# CCNI2, Cyclin I family member 2, Bos taurus

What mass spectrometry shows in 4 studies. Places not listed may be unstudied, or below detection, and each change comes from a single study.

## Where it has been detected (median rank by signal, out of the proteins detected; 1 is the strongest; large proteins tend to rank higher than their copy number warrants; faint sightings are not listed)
• oocytes | rank 140 of 700 (2 studies, 120 to 160)
• 8-12 cell embryo | rank 260 of 1600 (1 study)
• 4-6 cell embryo | rank 270 of 1600 (1 study)
• embryo | rank 300 of 1700 (1 study)

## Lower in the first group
• pools of 4 in vivo-developed embryos from Holstein donor cows; blastocyst vs 8-12 cell stage: quantified only in 8-12 cell (n=4)